# Dynactin subunit 4 (DCTN4), Equus caballus [A0A3Q2I1R5]

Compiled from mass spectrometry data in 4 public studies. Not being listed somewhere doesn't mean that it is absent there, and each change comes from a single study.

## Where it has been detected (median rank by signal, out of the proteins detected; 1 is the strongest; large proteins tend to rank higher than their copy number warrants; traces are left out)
- articular cartilage  rank 880 of 3000 (1 study)
- superficial digital flexor tendon  rank 1400 of 4600 (1 study)
- common digital extensor tendon  rank 1400 of 3800 (1 study)
- deep digital flexor tendon  rank 1600 of 3900 (1 study)
- myofibroblasts  rank 1400 of 3200 (1 study)
- left atrium  rank 2000 of 4500 (1 study)
- right atrium  rank 2200 of 4800 (1 study)
- left ventricle  rank 2300 of 4500 (1 study)
- right ventricle  rank 2300 of 4600 (1 study)